**smf Protein Smf in Escherichia coli**

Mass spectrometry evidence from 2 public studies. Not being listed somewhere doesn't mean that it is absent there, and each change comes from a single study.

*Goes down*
* nitroxoline-resistant mutant M1 vs wild type [Escherichia coli ATCC 25922 grown to early stationary phase in Mueller-Hinton broth]: quantified only in wild type (n=4)
* nitroxoline-resistant mutant M7 vs wild type [Escherichia coli ATCC 25922 grown to early stationary phase in Mueller-Hinton broth]: 19x (n=4)
* nitroxoline-resistant mutant M10 vs wild type [Escherichia coli ATCC 25922 grown to early stationary phase in Mueller-Hinton broth]: 2.1x (n=4)
* corramycin (0.125x MIC) vs DMSO [Escherichia coli ATCC 25922 cells grown in LB to early stationary phase]: 5.2x (n=4)